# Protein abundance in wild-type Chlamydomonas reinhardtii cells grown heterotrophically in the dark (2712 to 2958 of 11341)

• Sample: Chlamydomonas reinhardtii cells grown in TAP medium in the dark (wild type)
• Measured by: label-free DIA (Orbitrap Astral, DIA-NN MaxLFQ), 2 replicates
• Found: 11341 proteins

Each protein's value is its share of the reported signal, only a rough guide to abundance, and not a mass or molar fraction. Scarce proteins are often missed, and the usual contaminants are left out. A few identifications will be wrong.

2712. Acid phosphatase (CHLRE_01g002050v5) | 30 ppm
2713. Intraflagellar transport protein 22 (FAP9) | 30 ppm
2714. GOLD domain-containing protein (CHLRE_07g315900v5) | 30 ppm
2715. Homogentisate solanesyltransferase, chloroplastic (HST) | 30 ppm
2716. Beta-ureidopropionase (CHLRE_01g022650v5) | 30 ppm
2717. peptide-methionine (S)-S-oxide reductase (CHLRE_08g380300v5) | 30 ppm
2718. Peptidyl-prolyl cis-trans isomerase (CHLRE_12g499400v5) | 30 ppm
2719. UBC core domain-containing protein (CHLRE_12g510300v5) | 30 ppm
2720. Nicotinate-nucleotide pyrophosphorylase [carboxylating] (CHLRE_02g141200v5) | 30 ppm
2721. Uncharacterized protein (CHLRE_09g387282v5) | 30 ppm
2722. Uncharacterized protein (CHLRE_02g099300v5) | 30 ppm
2723. Ubiquitin-fold modifier-conjugating enzyme 1 (CHLRE_02g142350v5) | 30 ppm
2724. Selenide, water dikinase (CHLRE_13g562501v5) | 30 ppm
2725. Cre02.g082550_4532.1.p | 30 ppm
2726. Crooked neck protein (CHLRE_14g621000v5) | 30 ppm
2727. BP28 C-terminal domain-containing protein (CHLRE_12g548000v5) | 30 ppm
2728. Uncharacterized protein (CHLRE_08g367300v5) | 30 ppm
2729. sulfiredoxin (CHLRE_17g729950v5) | 30 ppm
2730. RRM domain-containing protein (CHLRE_15g643703v5) | 30 ppm
2731. Uncharacterized protein (CHLRE_01g001983v5) | 30 ppm
2732. Uncharacterized protein (CHLRE_03g182900v5) | 30 ppm
2733. Peptidyl-prolyl cis-trans isomerase (CHLRE_07g350400v5) | 30 ppm
2734. Cre12.g801379_4532.1.p | 30 ppm
2735. Uncharacterized protein (CHLRE_04g213100v5) | 30 ppm
2736. Glutamine amidotransferase type-2 domain-containing protein (CHLRE_09g391171v5) | 30 ppm
2737. Cre06.g252401_4532.1.p | 30 ppm
2738. Enoyl reductase (ER) domain-containing protein (CHLRE_16g677950v5) | 30 ppm
2739. RRM domain-containing protein (CHLRE_12g494550v5) | 30 ppm
2740. RAP domain-containing protein (CHLRE_03g192900v5) | 30 ppm
2741. AAA+ ATPase domain-containing protein (CHLRE_14g627576v5) | 30 ppm
2742. Uncharacterized protein (CHLRE_01g017050v5) | 30 ppm
2743. Intraflagellar transport protein 46 (IFT46) | 30 ppm
2744. Uncharacterized protein (CHLRE_12g538100v5) | 30 ppm
2745. peptidyl-tRNA hydrolase (CHLRE_17g747297v5) | 30 ppm
2746. Uncharacterized protein (CHLRE_12g486050v5) | 30 ppm
2747. Uncharacterized protein (CHLRE_06g255400v5) | 29 ppm
2748. Cre14.g620850_4532.1.p | 29 ppm
2749. Pre-mRNA-splicing factor ISY1 (CHLRE_10g427150v5) | 29 ppm
2750. Golgi apparatus protein 1 (CHLRE_12g503500v5) | 29 ppm
2751. indole-3-glycerol-phosphate synthase (CHLRE_13g575800v5) | 29 ppm
2752. Uncharacterized protein (CHLRE_10g419050v5) | 29 ppm
2753. Sm-like protein LSM2 (CHLRE_10g441950v5) | 29 ppm
2754. Uncharacterized protein (CHLRE_06g278096v5) | 29 ppm
2755. Phytoene synthase (CHLRE_03g194300v5) | 29 ppm
2756. Uncharacterized protein (CHLRE_17g720450v5) | 29 ppm
2757. Serine aminopeptidase S33 domain-containing protein (CHLRE_01g028250v5) | 29 ppm
2758. MYND-type domain-containing protein (CHLRE_06g298600v5) | 29 ppm
2759. HMG box domain-containing protein (CHLRE_11g480950v5) | 29 ppm
2760. Pseudouridine synthase I TruA alpha/beta domain-containing protein (CHLRE_16g691900v5) | 29 ppm
2761. Protein ROOT HAIR DEFECTIVE 3 homolog (CHLRE_10g439600v5) | 29 ppm
2762. Cre01.g065822_4532.1.p | 29 ppm
2763. Uncharacterized protein (CHLRE_02g143635v5) | 29 ppm
2764. KRR-R motif-containing protein 1 (CHLRE_12g508200v5) | 29 ppm
2765. Uncharacterized protein (CHLRE_16g661950v5) | 29 ppm
2766. Cre06.g270200_4532.1.p | 29 ppm
2767. Saposin B-type domain-containing protein (CHLRE_03g151700v5) | 29 ppm
2768. Ribosome biogenesis protein NOP53 (CHLRE_07g348250v5) | 29 ppm
2769. GRIP domain-containing protein (CHLRE_05g236050v5) | 29 ppm
2770. RRM domain-containing protein (CHLRE_10g466450v5) | 29 ppm
2771. Uncharacterized protein (CHLRE_06g260400v5) | 29 ppm
2772. Sucrose phosphatase-like domain-containing protein (CHLRE_06g283400v5) | 29 ppm
2773. Peptidase A1 domain-containing protein (CHLRE_01g051950v5) | 29 ppm
2774. UBA domain-containing protein (CHLRE_03g169650v5) | 29 ppm
2775. Protein SGT1 homolog (CHLRE_12g513600v5) | 29 ppm
2776. Lipid-binding serum glycoprotein C-terminal domain-containing protein (CHLRE_06g278122v5) | 29 ppm
2777. TLC domain-containing protein (CHLRE_08g358531v5) | 29 ppm
2778. Uncharacterized protein (CHLRE_13g589700v5) | 29 ppm
2779. Uncharacterized protein (CHLRE_10g462150v5) | 29 ppm
2780. Uncharacterized protein (CHLRE_03g213425v5) | 29 ppm
2781. Uncharacterized protein (CHLRE_16g662600v5) | 29 ppm
2782. MalT-like TPR region domain-containing protein (CHLRE_06g267300v5) | 29 ppm
2783. C962R-like N-terminal AEP domain-containing protein (CHLRE_01g014700v5) | 29 ppm
2784. Pre-mRNA-splicing factor SLU7 (CHLRE_03g194000v5) | 29 ppm
2785. Phosphoglycerate mutase (CHLRE_05g232550v5) | 29 ppm
2786. Dynein axonemal heavy chain 7 (CHLRE_05g244250v5) | 29 ppm
2787. Protein TIC 20 (CHLRE_01g039150v5) | 29 ppm
2788. Uncharacterized protein (CHLRE_09g410300v5) | 29 ppm
2789. Cre15.g801688_4532.1.p | 29 ppm
2790. Sfi1 spindle body domain-containing protein (CHLRE_04g215800v5) | 29 ppm
2791. THO complex subunit 5 (CHLRE_17g705550v5) | 29 ppm
2792. Nucleosome assembly protein (CHLRE_02g095082v5) | 29 ppm
2793. RRM domain-containing protein (CHLRE_07g338900v5) | 29 ppm
2794. Uncharacterized protein (CHLRE_16g683750v5) | 29 ppm
2795. Uncharacterized protein (CHLRE_11g482600v5) | 29 ppm
2796. Hflx-type G domain-containing protein (CHLRE_16g665650v5) | 29 ppm
2797. Cre16.g801897_4532.1.p | 29 ppm
2798. Golgi SNAP receptor complex member 1 (CHLRE_06g280900v5) | 29 ppm
2799. AAA+ ATPase domain-containing protein (CHLRE_02g078966v5) | 29 ppm
2800. SOUL heme-binding protein (CHLRE_06g304400v5) | 28 ppm
2801. DUF202 domain-containing protein (CHLRE_12g510250v5) | 28 ppm
2802. Small-subunit processome Utp21 domain-containing protein (CHLRE_10g466250v5) | 28 ppm
2803. Uncharacterized protein (CHLRE_09g411300v5) | 28 ppm
2804. Conserved oligomeric Golgi complex subunit 3 (CHLRE_03g203750v5) | 28 ppm
2805. ENTH domain-containing protein (CHLRE_16g664450v5) | 28 ppm
2806. Rhodanese domain-containing protein (CHLRE_01g028950v5) | 28 ppm
2807. Major facilitator superfamily (MFS) profile domain-containing protein (CHLRE_12g503000v5) | 28 ppm
2808. Coenzyme Q-binding protein COQ10 START domain-containing protein (CHLRE_02g107750v5) | 28 ppm
2809. Fungal lipase-type domain-containing protein (CHLRE_11g480250v5) | 28 ppm
2810. NADP-dependent oxidoreductase domain-containing protein (CHLRE_17g730700v5) | 28 ppm
2811. Ras-related protein Rab-1 (CHLRE_15g641800v5) | 28 ppm
2812. Uncharacterized protein (CHLRE_03g145207v5) | 28 ppm
2813. 4-alpha-glucanotransferase (CHLRE_02g095126v5) | 28 ppm
2814. Peptidyl-prolyl cis-trans isomerase (CHLRE_02g114700v5) | 28 ppm
2815. 3-oxo-5-alpha-steroid 4-dehydrogenase C-terminal domain-containing protein (CHLRE_17g720950v5) | 28 ppm
2816. phosphoserine phosphatase (CHLRE_04g217955v5) | 28 ppm
2817. DDB1- and CUL4-associated factor 13 (CHLRE_07g318702v5) | 28 ppm
2818. RNA helicase (CHLRE_05g238900v5) | 28 ppm
2819. WD repeat-containing protein 75 second beta-propeller domain-containing protein (CHLRE_04g215350v5) | 28 ppm
2820. Pyruvate kinase (CHLRE_05g234700v5) | 28 ppm
2821. Nuclear thiol peroxidase (CHLRE_02g095069v5) | 28 ppm
2822. Chlorophyll b reductase (CHLRE_14g608800v5) | 28 ppm
2823. Cre15.g801773_4532.1.p | 28 ppm
2824. Uncharacterized protein (CHLRE_05g234050v5) | 28 ppm
2825. ALA-interacting subunit (CHLRE_06g278300v5) | 28 ppm
2826. Brix domain-containing protein (CHLRE_10g450879v5) | 28 ppm
2827. Uncharacterized protein (CHLRE_06g263800v5) | 28 ppm
2828. Cre10.g449250_4532.1.p | 28 ppm
2829. Pre-mRNA-processing factor 17 (CHLRE_04g226450v5) | 28 ppm
2830. SEC7 domain-containing protein (CHLRE_07g334100v5) | 28 ppm
2831. Uncharacterized protein (CHLRE_02g084600v5) | 28 ppm
2832. Dynein axonemal light chain 1 (LC1) | 28 ppm
2833. RRM domain-containing protein (CHLRE_13g602850v5) | 28 ppm
2834. Cytochrome P450 (CHLRE_08g384000v5) | 28 ppm
2835. Transmembrane protein (CHLRE_13g591851v5) | 28 ppm
2836. rRNA methyltransferase 2, mitochondrial (CHLRE_06g302650v5) | 28 ppm
2837. non-specific serine/threonine protein kinase (CHLRE_16g659400v5) | 28 ppm
2838. Intraflagellar transport protein 80 (CHLRE_03g204150v5) | 28 ppm
2839. SET domain-containing protein (CHLRE_07g321200v5) | 28 ppm
2840. tripeptidyl-peptidase II (CHLRE_16g675350v5) | 28 ppm
2841. Flagellar radial spoke protein 4 (RSP4) | 28 ppm
2842. Tr-type G domain-containing protein (CHLRE_11g467553v5) | 28 ppm
2843. Nucleotide exchange factor Fes1 domain-containing protein (CHLRE_09g397512v5) | 28 ppm
2844. EF-hand domain-containing protein (CHLRE_12g527450v5) | 28 ppm
2845. Dynein-1, subspecies f (CHLRE_12g484250v5) | 28 ppm
2846. BAT2 N-terminal domain-containing protein (CHLRE_01g013600v5) | 28 ppm
2847. LysM domain-containing protein (CHLRE_06g307100v5) | 28 ppm
2848. Uncharacterized protein (CHLRE_09g388400v5) | 28 ppm
2849. Cre04.g800501_4532.1.p | 28 ppm
2850. 5'-nucleotidase (CHLRE_13g573150v5) | 28 ppm
2851. CBM20 domain-containing protein (CHLRE_10g450500v5) | 28 ppm
2852. ABC transporter domain-containing protein (CHLRE_06g271850v5) | 28 ppm
2853. 2'-phosphotransferase (CHLRE_03g193250v5) | 28 ppm
2854. AMMECR1 domain-containing protein (CHLRE_03g146687v5) | 28 ppm
2855. U3 small nucleolar ribonucleoprotein protein IMP3 (CHLRE_03g170750v5) | 28 ppm
2856. methenyltetrahydrofolate cyclohydrolase (CHLRE_03g162650v5) | 28 ppm
2857. Uncharacterized protein (CHLRE_01g032750v5) | 28 ppm
2858. Uncharacterized protein (CHLRE_16g680454v5) | 28 ppm
2859. CBS domain-containing protein (CHLRE_02g112600v5) | 28 ppm
2860. Uncharacterized protein (CHLRE_16g684900v5) | 28 ppm
2861. Ketopantoate reductase N-terminal domain-containing protein (CHLRE_10g435850v5) | 28 ppm
2862. DnaJ homolog subfamily C member 2 (CHLRE_01g003376v5) | 28 ppm
2863. Cre03.g800399_4532.1.p | 28 ppm
2864. Uncharacterized protein (CHLRE_01g049050v5) | 28 ppm
2865. Uncharacterized protein (CHLRE_06g279500v5) | 28 ppm
2866. Uncharacterized protein (CHLRE_02g092451v5) | 28 ppm
2867. Cre08.g382350_4532.1.p | 28 ppm
2868. Btz domain-containing protein (CHLRE_10g456700v5) | 28 ppm
2869. Surfeit locus 2 (CHLRE_04g222950v5) | 28 ppm
2870. Uncharacterized protein (CHLRE_10g447300v5) | 28 ppm
2871. Uncharacterized protein (CHLRE_05g248100v5) | 28 ppm
2872. Phytanoyl-CoA dioxygenase (CHLRE_07g320900v5) | 28 ppm
2873. UVR domain-containing protein (CHLRE_08g375950v5) | 28 ppm
2874. Uncharacterized protein (CHLRE_16g658200v5) | 28 ppm
2875. NADP-dependent oxidoreductase domain-containing protein (CHLRE_16g684750v5) | 28 ppm
2876. sphinganine-1-phosphate aldolase (CHLRE_03g155051v5) | 27 ppm
2877. Uncharacterized protein (CHLRE_17g731200v5) | 27 ppm
2878. Exportin-5 C-terminal domain-containing protein (CHLRE_10g420400v5) | 27 ppm
2879. CCAAT-binding factor domain-containing protein (CHLRE_01g068377v5) | 27 ppm
2880. NEDD8-activating enzyme E1 regulatory subunit (CHLRE_01g002350v5) | 27 ppm
2881. Ribokinase (CHLRE_10g424500v5) | 27 ppm
2882. Small ubiquitin-related modifier (CHLRE_16g675861v5) | 27 ppm
2883. DEAD-box ATP-dependent RNA helicase 21 (CHLRE_13g592150v5) | 27 ppm
2884. Rubisco LSMT substrate-binding domain-containing protein (CHLRE_12g524500v5) | 27 ppm
2885. peptidylprolyl isomerase (CHLRE_17g733250v5) | 27 ppm
2886. Uncharacterized protein (CHLRE_01g019200v5) | 27 ppm
2887. RimM N-terminal domain-containing protein (CHLRE_03g191950v5) | 27 ppm
2888. Ubiquitin-like modifier-activating enzyme 5 (CHLRE_13g582350v5) | 27 ppm
2889. Uncharacterized protein (CHLRE_02g119950v5) | 27 ppm
2890. Histone deacetylase complex subunit SAP30 Sin3 binding domain-containing protein (CHLRE_01g051450v5) | 27 ppm
2891. Uncharacterized protein (CHLRE_02g147100v5) | 27 ppm
2892. Golgi to ER traffic protein 4 (CHLRE_06g282950v5) | 27 ppm
2893. Tr-type G domain-containing protein (CHLRE_13g565750v5) | 27 ppm
2894. Uncharacterized protein (CHLRE_03g207000v5) | 27 ppm
2895. Phospholipase A-2-activating protein (CHLRE_09g389912v5) | 27 ppm
2896. Uncharacterized protein (CHLRE_16g695900v5) | 27 ppm
2897. ABC transporter domain-containing protein (CHLRE_10g439000v5) | 27 ppm
2898. Cupin domain-containing protein (CHLRE_12g534400v5) | 27 ppm
2899. PPM-type phosphatase domain-containing protein (CHLRE_01g030200v5) | 27 ppm
2900. Tyrosine specific protein phosphatases domain-containing protein (CHLRE_06g284650v5) | 27 ppm
2901. Serine/threonine-protein kinase TOR (CHLRE_09g400553v5) | 27 ppm
2902. Cre03.g800354_4532.1.p | 27 ppm
2903. non-specific serine/threonine protein kinase (CHLRE_04g211600v5) | 27 ppm
2904. Uncharacterized protein (CHLRE_12g511700v5) | 27 ppm
2905. Dynein axonemal heavy chain 7 (CHLRE_02g141606v5) | 27 ppm
2906. CBM20 domain-containing protein (CHLRE_12g492750v5) | 27 ppm
2907. Deoxyuridine 5'-triphosphate nucleotidohydrolase (CHLRE_16g667850v5) | 27 ppm
2908. HMG box domain-containing protein (CHLRE_17g702650v5) | 27 ppm
2909. starch synthase (CHLRE_13g579598v5) | 27 ppm
2910. Cilia- and flagella-associated protein 36 (CHLRE_01g027050v5) | 27 ppm
2911. Uncharacterized protein (CHLRE_03g205473v5) | 27 ppm
2912. FAS1 domain-containing protein (CHLRE_16g687854v5) | 27 ppm
2913. Signal peptidase complex subunit 3 (CHLRE_14g620400v5) | 27 ppm
2914. RWD domain-containing protein (CHLRE_03g201776v5) | 27 ppm
2915. SET domain-containing protein (CHLRE_06g283200v5) | 27 ppm
2916. Uncharacterized protein (CHLRE_03g154600v5) | 27 ppm
2917. Uncharacterized protein (CHLRE_05g243650v5) | 27 ppm
2918. EIPR1-like beta-propeller domain-containing protein (CHLRE_02g109400v5) | 27 ppm
2919. Dynein regulatory complex protein 9 (CHLRE_01g025450v5) | 27 ppm
2920. peptidylprolyl isomerase (CHLRE_10g417500v5) | 27 ppm
2921. Uncharacterized protein (CHLRE_12g484150v5) | 27 ppm
2922. TauD/TfdA-like domain-containing protein (CHLRE_13g569500v5) | 27 ppm
2923. Endonuclease/exonuclease/phosphatase domain-containing protein (CHLRE_11g475900v5) | 27 ppm
2924. Formate nitrite transporter (CHLRE_04g217915v5) | 27 ppm
2925. Carboxypeptidase (CHLRE_07g313164v5) | 27 ppm
2926. GYF domain-containing protein (CHLRE_09g396326v5) | 27 ppm
2927. D-ribulose kinase (CHLRE_02g098150v5) | 27 ppm
2928. Uncharacterized protein (CHLRE_06g278175v5) | 27 ppm
2929. DEAH-box nuclear pre-mRNA splicing factor (CHLRE_08g358563v5) | 27 ppm
2930. Intraflagellar transport protein 56 (CHLRE_11g467616v5) | 27 ppm
2931. Uncharacterized protein (CHLRE_12g533351v5) | 27 ppm
2932. Uncharacterized protein (CHLRE_07g335700v5) | 27 ppm
2933. Uncharacterized protein (CHLRE_11g480650v5) | 27 ppm
2934. ABC transporter domain-containing protein (CHLRE_07g313250v5) | 27 ppm
2935. DoxX family protein (CHLRE_03g187250v5) | 27 ppm
2936. Uncharacterized protein (CHLRE_12g510900v5) | 27 ppm
2937. Alfin N-terminal domain-containing protein (CHLRE_07g320950v5) | 27 ppm
2938. Large ribosomal subunit protein bL25 beta domain-containing protein (CHLRE_02g081450v5) | 27 ppm
2939. DNA-directed RNA polymerase RBP11-like dimerisation domain-containing protein (CHLRE_13g565550v5) | 27 ppm
2940. COP9 signalosome complex subunit 4 (CHLRE_11g478240v5) | 27 ppm
2941. PPM-type phosphatase domain-containing protein (CHLRE_03g201400v5) | 27 ppm
2942. Glutathione peroxidase (CHLRE_08g358525v5) | 27 ppm
2943. Pyridoxal phosphate homeostasis protein (CHLRE_01g010848v5) | 27 ppm
2944. Cyanobacterial-type MPBQ/MSBQ methyltransferase (CHLRE_14g624350v5) | 27 ppm
2945. ER membrane protein complex subunit 3 (CHLRE_09g400400v5) | 27 ppm
2946. Dynamin-related GTPase (CHLRE_17g724150v5) | 27 ppm
2947. Uncharacterized protein (CHLRE_02g103400v5) | 27 ppm
2948. PHD finger-like domain-containing protein 5A (CHLRE_05g234648v5) | 27 ppm
2949. glutamine--fructose-6-phosphate transaminase (isomerizing) (CHLRE_08g375500v5) | 27 ppm
2950. SET domain-containing protein (CHLRE_10g429200v5) | 27 ppm
2951. Phosphoglycerate mutase-like protein (CHLRE_12g518950v5) | 27 ppm
2952. Uncharacterized protein (CHLRE_03g174750v5) | 26 ppm
2953. peptidylprolyl isomerase (CHLRE_07g315700v5) | 26 ppm
2954. Uncharacterized protein (CHLRE_08g370601v5) | 26 ppm
2955. Uncharacterized protein (CHLRE_02g078200v5) | 26 ppm
2956. Flavin-containing monooxygenase (CHLRE_17g731700v5) | 26 ppm
2957. Uncharacterized protein (CHLRE_07g331750v5) | 26 ppm
2958. Cre09.g416550_4532.1.p | 26 ppm